## PF3D7_0308700 (Uncharacterized protein) in Plasmodium falciparum [O77326]

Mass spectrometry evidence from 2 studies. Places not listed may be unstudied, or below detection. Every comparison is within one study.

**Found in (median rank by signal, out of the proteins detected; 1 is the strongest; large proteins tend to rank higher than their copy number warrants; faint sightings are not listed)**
- cultured cells (Plasmodium falciparum with Homo sapiens): no. 1000 of 2500 (1 study)
- gametocytes: no. 2700 of 4300 (1 study)
- cultured cells: no. 2900 of 4200 (1 study)

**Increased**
- GID2 knockout vs wild type [Plasmodium falciparum parasites in cultured human red blood cells, whole cell lysate]: 1.9x (n=5)

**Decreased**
- DPL deletion vs wild type, day 6 [Plasmodium falciparum IGP2 gametocytes in cultured human red blood cells]: 2.3x (n=4)
- DPL deletion vs wild type, day 9 [Plasmodium falciparum IGP2 gametocytes in cultured human red blood cells]: 2.1x (n=4)